**LOC100804019 – Armadillo-like repeats domain-containing protein, Glycine max [I1J414]**

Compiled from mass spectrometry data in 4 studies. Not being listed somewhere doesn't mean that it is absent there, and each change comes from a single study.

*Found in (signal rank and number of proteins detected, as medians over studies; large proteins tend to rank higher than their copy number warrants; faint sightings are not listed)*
* alternative protein food: no. 2200 of 4300 (1 study)
* leaf: no. 2600 of 4500 (2 studies, 1200 to 4000)
* root: no. 3800 of 5500 (1 study)